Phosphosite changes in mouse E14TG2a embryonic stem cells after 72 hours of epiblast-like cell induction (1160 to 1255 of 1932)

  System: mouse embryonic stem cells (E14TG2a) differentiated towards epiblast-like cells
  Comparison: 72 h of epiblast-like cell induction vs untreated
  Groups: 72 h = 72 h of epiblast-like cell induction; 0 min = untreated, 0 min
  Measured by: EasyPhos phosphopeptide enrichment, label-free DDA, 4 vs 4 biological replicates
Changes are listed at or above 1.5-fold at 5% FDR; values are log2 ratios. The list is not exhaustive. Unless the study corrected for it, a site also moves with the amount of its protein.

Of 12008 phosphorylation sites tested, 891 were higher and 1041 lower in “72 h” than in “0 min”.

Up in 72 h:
{"Gene": "Pom121", "Site": "S416", "Accession": "Q8K3Z9", "Protein": "Nuclear envelope pore membrane protein POM 121", "Log2 ratio": "+1.7", "Replicates agreeing": "4/4"}
{"Gene": "Mprip", "Site": "S289", "Accession": "P97434", "Protein": "Myosin phosphatase Rho-interacting protein", "Log2 ratio": "+1.7", "Replicates agreeing": "4/4"}
{"Gene": "Tjp1", "Site": "S284", "Accession": "P39447", "Protein": "Tight junction protein ZO-1", "Log2 ratio": "+1.7", "Replicates agreeing": "4/4"}
{"Gene": "Ltv1", "Site": "S216", "Accession": "Q6NSQ7", "Protein": "Protein LTV1 homolog", "Log2 ratio": "+1.7", "Replicates agreeing": "3/3"}
{"Gene": "Srrm2", "Site": "S1377", "Accession": "Q8BTI8", "Protein": "Serine/arginine repetitive matrix protein 2", "Log2 ratio": "+1.7", "Replicates agreeing": "4/4"}
{"Gene": "Ptprk", "Site": "T872", "Accession": "P35822", "Protein": "Receptor-type tyrosine-protein phosphatase kappa", "Log2 ratio": "+1.7", "Replicates agreeing": "4/4"}
{"Gene": "Hdac6", "Site": "S42", "Accession": "Q9Z2V5", "Protein": "Protein deacetylase HDAC6", "Log2 ratio": "+1.7", "Replicates agreeing": "3/3"}
{"Gene": "Gtf2f1", "Site": "T389", "Accession": "Q3THK3", "Protein": "General transcription factor IIF subunit 1", "Log2 ratio": "+1.7", "Replicates agreeing": "4/4"}
{"Gene": "Abcf1", "Site": "S103", "Accession": "Q6P542", "Protein": "ATP-binding cassette sub-family F member 1", "Log2 ratio": "+1.7", "Replicates agreeing": "4/4"}
{"Gene": "Bend3", "Site": "S498", "Accession": "Q6PAL0", "Protein": "BEN domain-containing protein 3", "Log2 ratio": "+1.7", "Replicates agreeing": "4/4"}
{"Gene": "Lrch4", "Site": "S21", "Accession": "Q921G6", "Protein": "Leucine-rich repeat and calponin homology domain-containing protein 4", "Log2 ratio": "+1.7", "Replicates agreeing": "4/4"}
{"Gene": "Huwe1", "Site": "S2362", "Accession": "Q7TMY8", "Protein": "E3 ubiquitin-protein ligase HUWE1", "Log2 ratio": "+1.7", "Replicates agreeing": "4/4"}
{"Gene": "Abcf1", "Site": "S194", "Accession": "Q6P542", "Protein": "ATP-binding cassette sub-family F member 1", "Log2 ratio": "+1.7", "Replicates agreeing": "4/4"}
{"Gene": "Ptpn21", "Site": "T578", "Accession": "Q62136", "Protein": "Tyrosine-protein phosphatase non-receptor type 21", "Log2 ratio": "+1.7", "Replicates agreeing": "3/3"}
{"Gene": "Vcpip1", "Site": "S997", "Accession": "Q8CDG3", "Protein": "Deubiquitinating protein VCPIP1", "Log2 ratio": "+1.7", "Replicates agreeing": "4/4"}
{"Gene": "Phldb1", "Site": "S520", "Accession": "Q6PDH0", "Protein": "Pleckstrin homology-like domain family B member 1", "Log2 ratio": "+1.7", "Replicates agreeing": "4/4"}
{"Gene": "Phldb1", "Site": "S522", "Accession": "Q6PDH0", "Protein": "Pleckstrin homology-like domain family B member 1", "Log2 ratio": "+1.7", "Replicates agreeing": "4/4"}
{"Gene": "Map1b", "Site": "S1621", "Accession": "P14873", "Protein": "Microtubule-associated protein 1B", "Log2 ratio": "+1.7", "Replicates agreeing": "3/3"}
{"Gene": "Kif14", "Site": "T380", "Accession": "L0N7N1", "Protein": "Kinesin-like protein KIF14", "Log2 ratio": "+1.7", "Replicates agreeing": "4/4"}
{"Gene": "Kif14", "Site": "S386", "Accession": "L0N7N1", "Protein": "Kinesin-like protein KIF14", "Log2 ratio": "+1.7", "Replicates agreeing": "4/4"}
{"Gene": "Arhgef11", "Site": "T669", "Accession": "E9Q0A3", "Protein": "Rho guanine nucleotide exchange factor 11", "Log2 ratio": "+1.7", "Replicates agreeing": "4/4"}
{"Gene": "Pbrm1", "Site": "S505", "Accession": "Q8BSQ9", "Protein": "Protein polybromo-1", "Log2 ratio": "+1.7", "Replicates agreeing": "3/3"}
{"Gene": "Irf2bp1", "Site": "S384", "Accession": "Q8R3Y8", "Protein": "Interferon regulatory factor 2-binding protein 1", "Log2 ratio": "+1.7", "Replicates agreeing": "4/4"}
{"Gene": "Ssrp1", "Site": "S667", "Accession": "Q08943", "Protein": "FACT complex subunit SSRP1", "Log2 ratio": "+1.7", "Replicates agreeing": "4/4"}
{"Gene": "Srrm2", "Site": "S1538", "Accession": "Q8BTI8", "Protein": "Serine/arginine repetitive matrix protein 2", "Log2 ratio": "+1.7", "Replicates agreeing": "4/4"}
{"Gene": "Sik3", "Site": "S591", "Accession": "Q6P4S6", "Protein": "Serine/threonine-protein kinase SIK3", "Log2 ratio": "+1.7", "Replicates agreeing": "4/4"}
{"Gene": "Gnl2", "Site": "S647", "Accession": "Q99LH1", "Protein": "Nucleolar GTP-binding protein 2", "Log2 ratio": "+1.7", "Replicates agreeing": "4/4"}
{"Gene": "Pds5b", "Site": "S1162", "Accession": "Q4VA53", "Protein": "Sister chromatid cohesion protein PDS5 homolog B", "Log2 ratio": "+1.7", "Replicates agreeing": "4/4"}
{"Gene": "Mprip", "Site": "S225", "Accession": "P97434", "Protein": "Myosin phosphatase Rho-interacting protein", "Log2 ratio": "+1.7", "Replicates agreeing": "4/4"}
{"Gene": "Usp22", "Site": "S237", "Accession": "Q5DU02", "Protein": "Ubiquitin carboxyl-terminal hydrolase 22", "Log2 ratio": "+1.7", "Replicates agreeing": "4/4"}
{"Gene": "Ehmt2", "Site": "S465", "Accession": "Q9Z148", "Protein": "Histone-lysine N-methyltransferase EHMT2", "Log2 ratio": "+1.7", "Replicates agreeing": "4/4"}
{"Gene": "Bltp3b", "Site": "S418", "Accession": "A2RSJ4", "Protein": "Bridge-like lipid transfer protein family member 3B", "Log2 ratio": "+1.7", "Replicates agreeing": "3/3"}
{"Gene": "Fsd1", "Site": "S491 and/or S494", "Accession": "Q7TPM6", "Protein": "Fibronectin type III and SPRY domain-containing protein 1", "Log2 ratio": "+1.7", "Replicates agreeing": "4/4"}
{"Gene": "Plekha5", "Site": "T1033", "Accession": "E9Q6H8", "Protein": "Pleckstrin homology domain containing, family A member 5", "Log2 ratio": "+1.7", "Replicates agreeing": "4/4"}
{"Gene": "Map1b", "Site": "S1911", "Accession": "P14873", "Protein": "Microtubule-associated protein 1B", "Log2 ratio": "+1.7", "Replicates agreeing": "4/4"}
{"Gene": "Marcks", "Site": "S27", "Accession": "P26645", "Protein": "Myristoylated alanine-rich C-kinase substrate", "Log2 ratio": "+1.7", "Replicates agreeing": "4/4"}
{"Gene": "Cttnbp2nl", "Site": "S481", "Accession": "Q99LJ0", "Protein": "CTTNBP2 N-terminal-like protein", "Log2 ratio": "+1.6", "Replicates agreeing": "4/4"}
{"Gene": "Ercc6l", "Site": "S994", "Accession": "Q8BHK9", "Protein": "DNA excision repair protein ERCC-6-like", "Log2 ratio": "+1.6", "Replicates agreeing": "4/4"}
{"Gene": "Utf1", "Site": "S48", "Accession": "Q6J1H4", "Protein": "Undifferentiated embryonic cell transcription factor 1", "Log2 ratio": "+1.6", "Replicates agreeing": "4/4"}
{"Gene": "Vps50", "Site": "S494", "Accession": "Q8CI71", "Protein": "Syndetin", "Log2 ratio": "+1.6", "Replicates agreeing": "4/4"}
{"Gene": "Arhgef10", "Site": "S107 and/or S108", "Accession": "Q8C033", "Protein": "Rho guanine nucleotide exchange factor 10", "Log2 ratio": "+1.6", "Replicates agreeing": "4/4"}
{"Gene": "Map1b", "Site": "S1403", "Accession": "P14873", "Protein": "Microtubule-associated protein 1B", "Log2 ratio": "+1.6", "Replicates agreeing": "4/4"}
{"Gene": "Mki67", "Site": "T1363", "Accession": "E9PVX6", "Protein": "Proliferation marker protein Ki-67", "Log2 ratio": "+1.6", "Replicates agreeing": "4/4"}
{"Gene": "Pdzd4", "Site": "S255", "Accession": "Q9QY39", "Protein": "PDZ domain-containing protein 4", "Log2 ratio": "+1.6", "Replicates agreeing": "4/4"}
{"Gene": "Shroom3", "Site": "S439", "Accession": "Q9QXN0", "Protein": "Protein Shroom3", "Log2 ratio": "+1.6", "Replicates agreeing": "4/4"}
{"Gene": "Akap12", "Site": "S1351", "Accession": "Q9WTQ5", "Protein": "A-kinase anchor protein 12", "Log2 ratio": "+1.6", "Replicates agreeing": "4/4"}
{"Gene": "Stmn1", "Site": "S16", "Accession": "P54227", "Protein": "Stathmin", "Log2 ratio": "+1.6", "Replicates agreeing": "4/4"}
{"Gene": "Tmem63b", "Site": "S115", "Accession": "Q3TWI9", "Protein": "Mechanosensitive cation channel TMEM63B", "Log2 ratio": "+1.6", "Replicates agreeing": "4/4"}
{"Gene": "Map1b", "Site": "S1775", "Accession": "P14873", "Protein": "Microtubule-associated protein 1B", "Log2 ratio": "+1.6", "Replicates agreeing": "4/4"}

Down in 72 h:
{"Gene": "Trip12", "Site": "S1020", "Accession": "G5E870", "Description": "E3 ubiquitin-protein ligase TRIP12", "Log2 ratio": -1.7, "Replicates agreeing": "4/4"}
{"Gene": "Sipa1l1", "Site": "S1249", "Accession": "Q8C0T5", "Description": "Signal-induced proliferation-associated 1-like protein 1", "Log2 ratio": -1.7, "Replicates agreeing": "3/3"}
{"Gene": "Kif13b", "Site": "S1705", "Accession": "E9Q4K7", "Description": "Kinesin-like protein", "Log2 ratio": -1.7, "Replicates agreeing": "4/4"}
{"Gene": "Kdm3b", "Site": "S1268", "Accession": "Q6ZPY7", "Description": "Lysine-specific demethylase 3B", "Log2 ratio": -1.7, "Replicates agreeing": "2/2"}
{"Gene": "Rap1gap2", "Site": "S590", "Accession": "Q5SVL6", "Description": "Rap1 GTPase-activating protein 2", "Log2 ratio": -1.7, "Replicates agreeing": "3/3"}
{"Gene": "Prrc2b", "Site": "S1469", "Accession": "Q7TPM1", "Description": "Protein PRRC2B", "Log2 ratio": -1.7, "Replicates agreeing": "3/3"}
{"Gene": "Cdca3", "Site": "T176", "Accession": "Q99M54", "Description": "Cell division cycle-associated protein 3", "Log2 ratio": -1.7, "Replicates agreeing": "4/4"}
{"Gene": "Wnk1", "Site": "S2022", "Accession": "P83741", "Description": "Serine/threonine-protein kinase WNK1", "Log2 ratio": -1.7, "Replicates agreeing": "4/4"}
{"Gene": "Smarcad1", "Site": "S39", "Accession": "Q04692", "Description": "SWI/SNF-related matrix-associated actin-dependent regulator of chromatin subfamily A containing DEAD/H box 1", "Log2 ratio": -1.7, "Replicates agreeing": "4/4"}
{"Gene": "Eif4g2", "Site": "T507", "Accession": "Q62448", "Description": "Eukaryotic translation initiation factor 4 gamma 2", "Log2 ratio": -1.7, "Replicates agreeing": "4/4"}
{"Gene": "Dlg5", "Site": "T842", "Accession": "E9Q9R9", "Description": "Disks large homolog 5", "Log2 ratio": -1.7, "Replicates agreeing": "3/3"}
{"Gene": "Pdha1", "Site": "S232", "Accession": "P35486", "Description": "Pyruvate dehydrogenase E1 component subunit alpha, somatic form, mitochondrial", "Log2 ratio": -1.7, "Replicates agreeing": "4/4"}
{"Gene": "Myo9b", "Site": "S1325", "Accession": "Q9QY06", "Description": "Unconventional myosin-IXb", "Log2 ratio": -1.7, "Replicates agreeing": "4/4"}
{"Gene": "Prrc2b", "Site": "S793", "Accession": "Q7TPM1", "Description": "Protein PRRC2B", "Log2 ratio": -1.7, "Replicates agreeing": "4/4"}
{"Gene": "Dennd4c", "Site": "S1274", "Accession": "A6H8H2", "Description": "DENN domain-containing protein 4C", "Log2 ratio": -1.7, "Replicates agreeing": "4/4"}
{"Gene": "Smg9", "Site": "S7", "Accession": "Q9DB90", "Description": "Nonsense-mediated mRNA decay factor SMG9", "Log2 ratio": -1.7, "Replicates agreeing": "4/4"}
{"Gene": "Fnip2", "Site": "S723", "Accession": "Q80TD3", "Description": "Folliculin-interacting protein 2", "Log2 ratio": -1.7, "Replicates agreeing": "4/4"}
{"Gene": "Acss2", "Site": "S30", "Accession": "Q9QXG4", "Description": "Acetyl-coenzyme A synthetase, cytoplasmic", "Log2 ratio": -1.7, "Replicates agreeing": "2/2"}
{"Gene": "Ablim1", "Site": "S499", "Accession": "Q8K4G5", "Description": "Actin-binding LIM protein 1", "Log2 ratio": -1.7, "Replicates agreeing": "2/2"}
{"Gene": "Mybl2", "Site": "S238 and/or S239", "Accession": "P48972", "Description": "Myb-related protein B", "Log2 ratio": -1.7, "Replicates agreeing": "4/4"}
{"Gene": "Washc2", "Site": "S1333", "Accession": "Q6PGL7", "Description": "WASH complex subunit 2", "Log2 ratio": -1.7, "Replicates agreeing": "2/2"}
{"Gene": "Nanog", "Site": "S53", "Accession": "Q80Z64-2", "Description": "Homeobox protein NANOG", "Log2 ratio": -1.7, "Replicates agreeing": "4/4"}
{"Gene": "Pxn", "Site": "S83", "Accession": "Q8VI36", "Description": "Paxillin", "Log2 ratio": -1.7, "Replicates agreeing": "3/3"}
{"Gene": "Bin2", "Site": "S430", "Accession": "D3Z6Q9", "Description": "Bridging integrator 2", "Log2 ratio": -1.7, "Replicates agreeing": "3/3"}
{"Gene": "Fam117a", "Site": "S326", "Accession": "Q7TNF9", "Description": "Protein FAM117A", "Log2 ratio": -1.7, "Replicates agreeing": "3/3"}
{"Gene": "Mtbp", "Site": "S633", "Accession": "Q8BJS8", "Description": "Mdm2-binding protein", "Log2 ratio": -1.7, "Replicates agreeing": "4/4"}
{"Gene": "Lima1", "Site": "S225", "Accession": "Q9ERG0", "Description": "LIM domain and actin-binding protein 1", "Log2 ratio": -1.7, "Replicates agreeing": "4/4"}
{"Gene": "Dnajc6", "Site": "S595", "Accession": "Q80TZ3", "Description": "Auxilin", "Log2 ratio": -1.7, "Replicates agreeing": "2/2"}
{"Gene": "Cast", "Site": "S219", "Accession": "P51125", "Description": "Calpastatin", "Log2 ratio": -1.7, "Replicates agreeing": "4/4"}
{"Gene": "Brd4", "Site": "S1153", "Accession": "Q9ESU6", "Description": "Bromodomain-containing protein 4", "Log2 ratio": -1.7, "Replicates agreeing": "4/4"}
{"Gene": "Mllt6", "Site": "S370", "Accession": "B1AR09", "Description": "Myeloid/lymphoid or mixed-lineage leukemia; translocated to, 6", "Log2 ratio": -1.7, "Replicates agreeing": "4/4"}
{"Gene": "Gigyf2", "Site": "S26", "Accession": "Q6Y7W8", "Description": "GRB10-interacting GYF protein 2", "Log2 ratio": -1.7, "Replicates agreeing": "4/4"}
{"Gene": "Trerf1", "Site": "T773", "Accession": "Q8BXJ2", "Description": "Transcriptional-regulating factor 1", "Log2 ratio": -1.6, "Replicates agreeing": "3/3"}
{"Gene": "Dvl3", "Site": "S697", "Accession": "Q61062", "Description": "Segment polarity protein dishevelled homolog DVL-3", "Log2 ratio": -1.6, "Replicates agreeing": "3/3"}
{"Gene": "Kank2", "Site": "S19", "Accession": "Q8BX02", "Description": "KN motif and ankyrin repeat domain-containing protein 2", "Log2 ratio": -1.6, "Replicates agreeing": "4/4"}
{"Gene": "Dlg5", "Site": "S1218", "Accession": "E9Q9R9", "Description": "Disks large homolog 5", "Log2 ratio": -1.6, "Replicates agreeing": "2/2"}
{"Gene": "Rell1", "Site": "S110", "Accession": "Q8K2J7", "Description": "RELT-like protein 1", "Log2 ratio": -1.6, "Replicates agreeing": "3/3"}
{"Gene": "Wee1", "Site": "T187 and/or T190", "Accession": "P47810", "Description": "Wee1-like protein kinase", "Log2 ratio": -1.6, "Replicates agreeing": "4/4"}
{"Gene": "Arid3a", "Site": "S101", "Accession": "Q62431", "Description": "AT-rich interactive domain-containing protein 3A", "Log2 ratio": -1.6, "Replicates agreeing": "4/4"}
{"Gene": "Yap1", "Site": "T104", "Accession": "P46938", "Description": "Transcriptional coactivator YAP1", "Log2 ratio": -1.6, "Replicates agreeing": "4/4"}
{"Gene": "Rfx1", "Site": "S152", "Accession": "P48377", "Description": "MHC class II regulatory factor RFX1", "Log2 ratio": -1.6, "Replicates agreeing": "3/3"}
{"Gene": "Dclk2", "Site": "S361", "Accession": "Q6PGN3", "Description": "Serine/threonine-protein kinase DCLK2", "Log2 ratio": -1.6, "Replicates agreeing": "4/4"}
{"Gene": "Als2", "Site": "S486", "Accession": "Q920R0", "Description": "Alsin", "Log2 ratio": -1.6, "Replicates agreeing": "4/4"}
{"Gene": "Mga", "Site": "S1450", "Accession": "A2AWL7", "Description": "MAX gene-associated protein", "Log2 ratio": -1.6, "Replicates agreeing": "4/4"}
{"Gene": "Prrc2b", "Site": "S387", "Accession": "Q7TPM1", "Description": "Protein PRRC2B", "Log2 ratio": -1.6, "Replicates agreeing": "4/4"}
{"Gene": "Bag3", "Site": "T291", "Accession": "Q9JLV1", "Description": "BAG family molecular chaperone regulator 3", "Log2 ratio": -1.6, "Replicates agreeing": "4/4"}
{"Gene": "Map4", "Site": "S798", "Accession": "P27546", "Description": "Microtubule-associated protein 4", "Log2 ratio": -1.6, "Replicates agreeing": "3/3"}